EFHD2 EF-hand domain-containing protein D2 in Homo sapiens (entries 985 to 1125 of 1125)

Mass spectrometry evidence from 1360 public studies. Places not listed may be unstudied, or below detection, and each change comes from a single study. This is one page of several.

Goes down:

chronic heat stress 39 °C for 1 day vs 37 °C, wild type — human HEK293T cells — 1.6× (n=3)
15 µM BI8626 (24 h) vs DMSO vehicle — human HEK293T cells — 2× (n=4)
MVA infection (18 h) vs mock-infected — human HFFF-TERT telomerase-immortalised foreskin fibroblasts — 1.6× (n=2)
MVA infection with cytosine arabinoside (18 h) vs mock-infected — human HFFF-TERT telomerase-immortalised foreskin fibroblasts — 1.4× (n=2)
miR-940 overexpression vs control pre-miR transfection — human HT-1080 fibrosarcoma cells — 1.6× (n=4)
RSL3 vs vehicle (DMSO) — human HT-1080 fibrosarcoma cells — 1.3× (n=3)
ionizing radiation-induced senescence vs proliferating cells — human hTERT RPE-1 retinal pigment epithelial cells — 1.6× (n=4)
day 7 vs day 0 of differentiation — human imBMEP-A immortalized bone marrow erythroid progenitor cells — 1.7× (n=8)
9 days of differentiation vs undifferentiated iPSCs — human iPSC-derived NGN2-induced glial-free excitatory neurons (igNeurons) differentiated from iPSCs — 2.1× (n=3)
day 7 of neuronal induction vs undifferentiated iPSCs — human iPSC-derived cells carrying doxycycline-inducible NGN2, cultured feeder-free — 2.4× (n=3)
day 14 of neuronal induction vs undifferentiated iPSCs — human iPSC-derived cells carrying doxycycline-inducible NGN2, cultured feeder-free — 2× (n=3)
iPSC 201B7 vs parental dermal fibroblasts — human induced pluripotent stem cells 201B7 vs human dermal fibroblasts HDF1388 in culture — 5.2× (n=3)
day 7 of neuronal differentiation vs undifferentiated iPSCs — human KOLF2.1J iPSCs differentiated into neurons in culture — 2.4× (n=5)
day 10 of neuronal differentiation vs undifferentiated iPSCs — human KOLF2.1J iPSCs differentiated into neurons in culture — 2× (n=5)
day 14 of neuronal differentiation vs undifferentiated iPSCs — human KOLF2.1J iPSCs differentiated into neurons in culture — 1.6× (n=5)
day 5 vs day 0 of doxycycline-induced NGN3 differentiation — human NGN3-inducible iPSC-derived neurons (NGN3m line) differentiated in culture — 3.2× (n=3)
day 5 vs day 3 of doxycycline-induced NGN3 differentiation — human NGN3-inducible iPSC-derived neurons (NGN3m line) differentiated in culture — 2.5× (n=3)
HSV-1 (MOI 1, 5 days) vs mock infection — human iPSC-derived (KOLF2.1J) neurons differentiated for 21 days — 1.9× (n=3)
day 11 of differentiation vs day 0 iPSCs — human Ff-I01 iPSCs differentiated into hepatocyte-like cells in 2D culture — 1.5× (n=3)
day 13 of differentiation vs day 0 iPSCs — human Ff-I01 iPSCs differentiated into hepatocyte-like cells in 2D culture — 1.4× (n=3)
ATP6V1E1 knockdown vs non-targeting control — lysosomes isolated by Lyso-IP from human K562 CRISPRi cells (total lysosomal extract) — 3.4× (n=3)
LNCaP prostate cancer cells vs benign RWPE-1 cells, both in MEM — human LNCaP prostate cancer cells vs human RWPE-1 benign prostate epithelial cells — 2.2× (n=3)
stimulation (anti-CD3/CD28, IL-12, IL-18, 18 h) vs IL-2 only — IL-2 expanded human MAIT cells isolated from blood and cultured — 1.6× (n=4)
TGF-β1 (10 days) vs untreated — human MCF10A cells — 1.5× (n=2)
PMA vs untreated — human MO3.13 oligodendroglial cell line — 1.8× (n=3)
interferon gamma (M1 polarisation) vs M-CSF-only control — surface proteins of human monocyte-derived macrophages differentiated in culture from CD14+ blood monocytes — 1.8× (n=2)
RMC-7977 (168 h) vs DMSO — human PANC-1 pancreatic cancer cells — 1.8× (n=3)
500 nM brequinar (7 days) vs DMSO — human PaTu-8902 pancreatic cancer cells — 1.6× (n=3)
5 uM brequinar (7 days) vs DMSO — human PaTu-8902 pancreatic cancer cells — 1.8× (n=3)
long-term zinc treatment vs untreated — human PC-3 prostate cancer cells — 2× (n=3)
aged vs young, no neurological disease — prefrontal cortex grey matter (Brodmann area 9) of adult men — 1.8× (n=12)
leiomyosarcoma vs undifferentiated pleomorphic sarcoma — formalin-fixed paraffin-embedded soft tissue sarcoma tumours from patients — 2.4× (n=10)
4 days vs 0 min of differentiation — human pluripotent stem cells differentiating into cerebral organoids — 1.4× (n=4)
day 90 vs day 60 — intact dorsal forebrain-enriched telencephalic organoids grown from human H9 embryonic stem cells — 1.5× (n=3)
10 µM L41 (72 h) vs untreated — human U251 glioblastoma cells — 1.7× (n=3)
temozolomide for 10 days vs untreated — human U251 glioblastoma cells under continuous temozolomide treatment — 1.5× (n=5)
TNF plus Smac mimetic plus IDN-6556 (3 h) vs untreated — culture supernatant of human U937 cells — 2.4× (n=4)
TNF plus Smac mimetic plus IDN-6556 (7 h) vs untreated — culture supernatant of human U937 cells — 3.2× (n=4)
DON vs untreated — human U937 promonocytic cells — 1.4× (n=3)
GRASP55 knockout vs wild type — secreted proteins in culture medium of human WI-26 fibroblasts — 1.6× (n=4)

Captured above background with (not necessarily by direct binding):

CAR-BirA BioID vs control construct — streptavidin pull-downs from human 16HBE bronchial epithelial cells — quantified only in CAR-BirA (n=4)
mycBirA*-Rab11a vs mycBirA* alone — streptavidin pull-downs from human A2780 ovarian cancer cells expressing mycBirA* — 2.4× (n=4)
biotin vs no biotin in MyrPalm-BirA* cells — streptavidin pull-downs from human cells expressing MyrPalm-BirA* — quantified only in MyrPalm plus biotin (n=4)
BirA*-GR pull-down vs BirA* alone, both vehicle-treated — BioID streptavidin pull-downs of BirA*-GR from human Flp-In T-REx 293 cells vs streptavidin pull-downs of BirA* control from human Flp-In T-REx 293 cells — 3.5× (n=2)
RPS3A-GFP pull-down vs untagged control — anti-GFP pull-downs from human HCT116 cells — 4.6× (n=3)
RNPS1 C-terminal deletion-TurboID vs NLS-TurboID control — streptavidin pull-downs of biotinylated proteins from human HEK293 Flp-In T-REx cells expressing FLAG-TurboID constructs — 2× (n=4)
MAGOH-Δ37 pull-down vs anti-FLAG control — anti-FLAG pull-downs from human HEK-293 cells — 3.4× (n=3)
HA-miniTurboID-DPP9 S730A pull-down vs cells without bait, both with thapsigargin — streptavidin pull-downs of biotinylated proteins from human HEK293 DPP9 knockout Flp-In T-REx cells — 9.4× (n=2)
APEX2-HspB2 with equimolar HspB3 vs APEX2-NLS control — streptavidin pull-downs of biotinylated proteins from human HEK293T cells — 2.6× (n=2)
AKAP2 pull-down vs empty vector pull-down — Strep-Tactin pull-downs from human HEK293T cells — quantified only in AKAP2 bait (n=3)
RPL19-9xFLAG pull-down vs parental HEK293T pull-down — anti-FLAG pull-downs from human HEK293T cells — 3.8× (n=4)
RPS18-9xFLAG pull-down vs parental HEK293T pull-down — anti-FLAG pull-downs from human HEK293T cells — 2.1× (n=4)
Kv1.3-TurboID fusion pull-down vs non-TurboID control pull-down — streptavidin pull-downs of biotinylated proteins from human Jurkat T cells — quantified only in Kv1.3-TurboID (n=3)
StcE E447D pull-down vs unenriched lysate — StcE E447D mucin pull-downs from human K562 leukemia cell lysate vs human K562 leukemia cell lysate — 12× (n=3)
IFNAR2-TurboID vs Lyn11-GFP-TurboID, no IFN-α2 — streptavidin pull-downs of biotinylated proteins from human MRC-5/hTERT lung fibroblasts expressing TurboID fusions — 5.4× (n=3)
IFNAR2-TurboID vs Lyn11-GFP-TurboID, both with IFN-α2 for 60 min — streptavidin pull-downs of biotinylated proteins from human MRC-5/hTERT lung fibroblasts expressing TurboID fusions — 3.9× (n=3)
Menin-GFP pull-down vs control agarose beads, VTP-50469 treated cells — nuclear extract pull-downs from human MV4-11 cells expressing doxycycline-induced Menin-GFP — quantified only in VTP Menin-GFP (n=3)
BirA-KINDLIN3 vs wild type, both with biotin — streptavidin pull-downs from human NB4 promyelocytic leukemia cells differentiated with ATRA for 7 days — 3.2× (n=3)
MAP1B pull-down vs control pull-down, cytosolic fraction — immunoprecipitates from cytosolic fractions of human neural stem cells — quantified only in cytosol MAP1B (n=3)
BirA*-KRasG12V pull-down vs BirA* alone, cells on plastic dishes — streptavidin pull-downs from a human pancreatic cell line (KP4, Suit-2 or h6c7) expressing BirA* constructs — 2.3× (n=3)
GFP-WDR34-Q158* pull-down vs GFP alone — anti-GFP pull-downs from human hTERT-RPE1 WDR34-knockout cells stably expressing GFP-tagged proteins — 2.8× (n=2)
StcE E447D pull-down vs unenriched lysate — StcE E447D mucin pull-downs from human SK-BR-3 breast cancer cell lysate vs human SK-BR-3 breast cancer cell lysate — 22× (n=3)
anti-phospho-STAT3 (Y705) pull-down vs IgG control pull-down, scrambled siRNA — pull-downs from human primary CD4+ T cells differentiated in culture into Th17 cells — quantified only in Scrambled pSTAT3 (n=4)
GFP-VPS4a pull-down vs GFP control pull-down — anti-GFP pull-downs from human U2OS cells — quantified only in VPS4a bait (n=3)
biotin-labelled surface pull-down vs no-biotin control — surface-biotinylated proteins from human U-87 MG glioblastoma cells — quantified only in U87 biotin (n=3)

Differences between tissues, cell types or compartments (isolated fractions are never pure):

late vs early endosomes, infected without amphotericin B — Homo sapiens A549 cells — 2.8× lower (n=3)
primary adipocytes vs stromal vascular fraction — Homo sapiens — 6.4× lower (n=7)
immune-enriched vs tumor-enriched cellular neighborhood — archival FFPE triple-negative breast cancer tissue, laser-microdissected cellular neighborhoods — 4.1× higher (n=4)
CD8+ T cells vs B cells — Homo sapiens — 2.3× higher (n=4)
FOXJ1-positive vs FOXJ1-negative epithelium — laser-microdissected epithelial cells from human fallopian tube lesions and high-grade serous carcinoma — 1.5× higher (n=25)
fibroblasts vs iPSCs — Homo sapiens — 3.1× higher (n=3)
foreskin fibroblasts vs H9 embryonic stem cells — Homo sapiens — 1.9× higher (n=3)
foreskin fibroblasts vs HS980 embryonic stem cells — Homo sapiens — 1.5× higher (n=3)
nuclear vs cytoplasmic fraction, mock-infected — Homo sapiens foreskin fibroblasts — 1.7× higher (n=3)
microsomes vs cell lysate — human HEK293T cells expressing cleavable epitope-tagged REEP5 — 2.6× higher (n=3)
microsomes vs cell lysate — human HEK293T cells expressing cleavable epitope-tagged SEC61b — 1.5× higher (n=3)
HepG2 cells vs PH5CH hepatocytes — Homo sapiens — 2.1× lower (n=3)
HT-29 cells vs iPSCs — Homo sapiens — 3.4× higher (n=3)
HUVECs vs iPSCs — Homo sapiens — 2.6× higher (n=3)
KURAMOCHI vs OVSAHO cells — Homo sapiens — 2.1× higher (n=6)
KURAMOCHI vs NIHOVCAR3 cells — Homo sapiens — 1.6× higher (n=6)
KURAMOCHI vs CAOV3 cells — Homo sapiens — 2.1× higher (n=6)
CD44-negative GLAST-negative oligodendrocyte-like cells vs CD44-positive GLAST-positive astrocyte-like cells — sorted cells of the IDH1-mutant astrocytoma-derived line LGG275 after growth factor withdrawal — 1.7× higher (n=3)
low-density vs normal-density neutrophils, both from G-CSF-treated donors — Homo sapiens — 1.6× lower (n=6)
MCF-7 vs HEK293 cells — Homo sapiens — 5.3× higher (n=3)
MoVes vs small EVs — extracellular vesicles from human MDA-MB-231 breast cancer cells — 1.6× higher (n=3)
monocytes vs CD8+ T cells — Homo sapiens — 2.7× higher (n=4)
nucleus vs whole cell input — human neural stem cells — 3.6× higher (n=4)
nucleus vs cytosol — human neural stem cells — 4.3× higher (n=4)
hSYN1::dTomato+ neurons vs SOX2::EGFP+ progenitors at day 40 — Homo sapiens — 1.7× lower (n=3)
hSYN1::dTomato+ neurons vs SOX2::EGFP+ progenitors at day 60 — Homo sapiens — 1.8× lower (n=3)
hSYN1::dTomato+ neurons vs SOX2::EGFP+ progenitors at day 90 — Homo sapiens — 2.3× lower (n=3)
hSYN1::dTomato+ neurons vs SOX2::EGFP+ progenitors at day 120 — Homo sapiens — 3.1× lower (n=3)
islets vs exocrine tissue, non-pregnant — Homo sapiens — 2.8× lower (n=6)
PC3 vs 22RV1 cells, both vehicle controls in full medium — Homo sapiens — 11× higher (n=2)
RKO cells vs iPSCs — Homo sapiens — 4.6× higher (n=3)
skull vs vertebra — Homo sapiens — 1.6× lower (n=15)
small extracellular vesicles vs cell lysate — human SW480 colorectal cancer cells — 2.4× higher (n=3)
large extracellular vesicles vs cell lysate — human SW480 colorectal cancer cells — 2× higher (n=3)
small extracellular vesicles vs cell lysate — human SW620 colorectal cancer cells — 2.5× higher (n=3)
large extracellular vesicles vs cell lysate — human SW620 colorectal cancer cells — 2.4× higher (n=3)
fibroblast-like synoviocytes vs mesenchymal stromal cells — Homo sapiens — 1.9× higher (n=5)
extruded nanovesicles vs whole cell lysate — Homo sapiens trophectoderm stem cells — 3.3× lower (n=5)
whole adipose tissue vs stromal vascular fraction — Homo sapiens — 1.8× lower (n=7)

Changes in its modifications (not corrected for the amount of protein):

S11 phosphorylation (Q96C19): activation for 6 h vs unstimulated — human Jurkat T cells — 1.6× lower (n=3)
S11 phosphorylation (Q96C19): cisplatin for 24 h vs untreated, V5 control cells — human OVCAR5 ovarian cancer cells — 2.1× lower (n=4)
S11 phosphorylation (Q96C19): cisplatin for 24 h vs untreated, V5-CT45 cells — human OVCAR5 ovarian cancer cells — 2.5× lower (n=4)
S11 phosphorylation (Q96C19): 1 day vs 0 min of differentiation — human pluripotent stem cells differentiating into cerebral organoids — 1.4× lower (n=4)
S11 phosphorylation (Q96C19): 4 days vs 0 min of differentiation — human pluripotent stem cells differentiating into cerebral organoids — 1.9× lower (n=4)
S11 phosphorylation (Q96C19): 8 days vs 0 min of differentiation — human pluripotent stem cells differentiating into cerebral organoids — 1.9× lower (n=4)
S183 phosphorylation (Q96C19): 10% serum (10 min) vs untreated — human ML-1 cells — 4.5× lower (n=4)
S74 phosphorylation (Q96C19): MitoQ vs untreated — human BE(2)-C MYCN-amplified neuroblastoma cells — 2.9× lower (n=3)
S74 phosphorylation (Q96C19): 30 min anti-IgM stimulation vs unstimulated, both with DMSO solvent — human BL-2 Burkitt lymphoma cells — 1.7× lower (n=2)
S74 phosphorylation (Q96C19): 10% serum (10 min) vs untreated — human cardiac myocytes (HCM) in culture — 1.7× higher (n=4)
S74 phosphorylation (Q96C19): prostaglandin E2 vs untreated — human primary CD8+ T cells — 3.3× lower (n=5)
S74 phosphorylation (Q96C19): orthochromatic stage vs polychromatophilic stage — FACS-sorted erythroid cells from in vitro differentiation of human CD34+ hematopoietic stem and progenitor cells — 2.8× lower (n=4)
S74 phosphorylation (Q96C19): 10% serum (10 min) vs untreated — human HaCaT cells — 1.8× lower (n=4)
S74 phosphorylation (Q96C19): Salmonella infection (30 min) vs uninfected — human HCT116 cells — 2.4× lower (n=3)
S74 phosphorylation (Q96C19): Salmonella infection (2 h) vs uninfected — human HCT116 cells — 2.1× lower (n=3)
S74 phosphorylation (Q96C19): activation for 6 h vs unstimulated — human Jurkat T cells — 1.7× lower (n=3)
S74 phosphorylation (Q96C19): MRTX1257 (24 h) vs DMSO — human MIA PaCa-2 pancreatic cancer cells — 1.3× lower (n=4)
S74 phosphorylation (Q96C19): vvDD-IL2 vaccinia virus infection vs mock — human PANC-1 pancreatic carcinoma cells — 1.4× lower (n=4)
S74 phosphorylation (Q96C19): okadaic acid vs untreated — human retinal pigment epithelial cells — 2.1× higher (n=3)
S74 phosphorylation (Q96C19): DYRK1B-SFB overexpression (doxycycline, 36 h) vs DYRK1B control line — human RPE1 epithelial cells — 1.8× lower (n=2)
S74 phosphorylation (Q96C19): DYRK1A(WT)-SFB overexpression vs parental — human RPE-1 retinal pigment epithelial cells — 2.3× lower (n=4)
S74 phosphorylation (Q96C19): kinase-dead DYRK1A(K188R)-SFB vs wild-type DYRK1A-SFB overexpression — human RPE-1 retinal pigment epithelial cells — 2.3× higher (n=4)
S74 phosphorylation (Q96C19): SCF (8 min) vs untreated — human skin-derived mast cells cultured from skin — 2.3× higher (n=3)
S74 phosphorylation (Q96C19): SCF (30 min) vs untreated — human skin-derived mast cells cultured from skin — 2.1× higher (n=3)
S74 phosphorylation (Q96C19): SCF (8 min) vs untreated — human skin-derived mast cells cultured from foreskin tissue — 2.3× higher (n=3)
S74 phosphorylation (Q96C19): SCF (30 min) vs untreated — human skin-derived mast cells cultured from foreskin tissue — 2.1× higher (n=3)
S74 phosphorylation (Q96C19): 4 days vs 0 min of differentiation — human pluripotent stem cells differentiating into cerebral organoids — 1.6× lower (n=4)
S74 phosphorylation (Q96C19): LB-100 (4 µM, 12 h) vs untreated — human SW-480 colorectal adenocarcinoma cells — 1.9× higher (n=4)
S74 phosphorylation (Q96C19): 10 µM ALGERNON (72 h) vs untreated — human U251 glioblastoma cells — 1.7× higher (n=4)
S74 phosphorylation (Q96C19): longdaysin (10 µM, 48 h) vs DMSO — human U2OS cells — 1.3× higher (n=3)
S74 phosphorylation (Q96C19): ionizing irradiation vs untreated, RNA-Bee lysis — human U2OS osteosarcoma cells — 2.2× lower (n=3)
S76 phosphorylation (Q96C19): prostaglandin E2 vs untreated — human primary CD8+ T cells — 3.9× lower (n=5)
S76 phosphorylation (Q96C19): 10% serum (10 min) vs untreated — human HaCaT cells — 180× higher (n=4)
S76 phosphorylation (Q96C19): vvDD-IL2 vaccinia virus infection vs mock — human PANC-1 pancreatic carcinoma cells — 1.7× lower (n=4)
S76 phosphorylation (Q96C19): DYRK1B-SFB overexpression (doxycycline, 36 h) vs DYRK1B control line — human RPE1 epithelial cells — 3.7× lower (n=2)
Y83 phosphotyrosine (Q96C19): pirtobrutinib vs DMSO in wild-type BTK cells — human TMD8 lymphoma cells expressing BTK — 1.5× lower (n=2)
Y83 phosphotyrosine (Q96C19): pirtobrutinib vs DMSO in BTK L528W cells — human TMD8 lymphoma cells expressing BTK — 1.8× lower (n=3)